# CSTF1, Cleavage stimulation factor 50 kDa subunit in Gallus gallus

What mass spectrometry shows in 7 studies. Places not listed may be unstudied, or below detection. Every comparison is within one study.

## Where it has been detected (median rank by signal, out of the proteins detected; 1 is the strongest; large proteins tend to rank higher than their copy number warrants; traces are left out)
chondrogenic micromass culture — no. 1800 of 5900 (1 study)
bursa of Fabricius (Gallus gallus with Reticuloendotheliosis virus) — no. 2200 of 5600 (1 study)
DT40 cells — no. 2200 of 5100 (2 studies, 1600 to 2800)
midbrain — no. 3100 of 5800 (1 study)
brain — no. 3200 of 6300 (1 study)

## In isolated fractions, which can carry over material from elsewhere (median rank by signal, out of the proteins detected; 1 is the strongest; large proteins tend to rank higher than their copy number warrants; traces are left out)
DT40 cells, chromatin — no. 980 of 4200 (1 study)

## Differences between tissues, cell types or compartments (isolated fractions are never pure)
Gallus gallus embryo cells | migrasomes (collagen) vs cell body | 1.8× lower (n=3)
Gallus gallus embryo cells | migrasomes (trypsin) vs cell body | 1.8× lower (n=2)